== XPO1, Exportin 1 in Sus scrofa ==

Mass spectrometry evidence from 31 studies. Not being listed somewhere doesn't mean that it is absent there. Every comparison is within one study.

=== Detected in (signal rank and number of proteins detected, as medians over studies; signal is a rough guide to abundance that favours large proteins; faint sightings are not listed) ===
- endometrium  rank 280 of 5100 (1 study)
- IPEC-J2 cells  rank 330 of 2000 (1 study)
- IPEC-J2 cells (Sus scrofa with Salmonella enterica)  rank 340 of 2100 (1 study)
- granulosa cells  rank 450 of 3700 (2 studies, 410 to 490)
- anterior pituitary cells  rank 600 of 6400 (1 study)
- pancreatic ductal organoids  rank 750 of 8300 (1 study)
- jejunum (Sus scrofa domesticus with Porcine epidemic diarrhea virus)  rank 320 of 1300 (1 study)
- lung upper lobe  rank 480 of 2900 (1 study)
- lung lower lobe  rank 510 of 3200 (1 study)
- jejunum  rank 340 of 1300 (1 study)
- pituitary gland  rank 770 of 6400 (1 study)
- peripheral blood mononuclear cells  rank 530 of 2800 (1 study)
- airway leukocytes  rank 500 of 2400 (1 study)
- cecum  rank 720 of 3500 (1 study)
- oocytes  rank 520 of 1700 (1 study)
- vocal fold  rank 520 of 1600 (1 study)
- cerebral cortex  rank 920 of 4600 (1 study)
- kidney  rank 810 of 3300 (1 study)
- breast  rank 720 of 2200 (1 study)
- artery  rank 720 of 2100 (1 study)
- stomach fundus  rank 760 of 2400 (1 study)
- lung  rank 1000 of 4200 (2 studies, 600 to 1400)
- proximal colon  rank 930 of 3500 (1 study)
- pancreas  rank 1400 of 6500 (2 studies, 1300 to 1400)
- duodenum  rank 1000 of 3500 (1 study)
- small intestine submucosa  rank 640 of 1300 (1 study)
- caudate nucleus  rank 1300 of 5100 (1 study)
- left atrium  rank 1300 of 5200 (1 study)
- liver  rank 1400 of 5600 (1 study)
- sperm  rank 720 of 1500 (2 studies, 380 to 1100)
- longissimus dorsi muscle  rank 1300 of 5100 (1 study)
- right atrium  rank 1500 of 5200 (1 study)
- right ventricle  rank 1500 of 5000 (1 study)
- sperm  rank 880 of 1700 (1 study)
- left ventricle  rank 1500 of 5000 (1 study)
- distal colon  rank 1200 of 3200 (1 study)
- stomach pylorus  rank 1300 of 3000 (1 study)
- heart  rank 910 of 1400 (1 study)
- lung  rank 1700 of 4600 (1 study)
- heart left ventricle  rank 1500 of 3500 (1 study)
- ileum  rank 1500 of 3300 (1 study)
- jejunum  rank 1700 of 3500 (1 study)
- skeletal muscle  rank 1600 of 3000 (1 study)
- heart  rank 1600 of 2400 (1 study)

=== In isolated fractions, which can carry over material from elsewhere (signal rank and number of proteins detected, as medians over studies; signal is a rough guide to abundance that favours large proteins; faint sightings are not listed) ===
- artery, decellularized extracellular matrix  rank 470 of 2400 (1 study)

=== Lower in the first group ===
- longissimus dorsi muscle of large-body Lijiang pigs | 6 months vs 0 months old, large-body Lijiang pigs | 1.6x (n=3)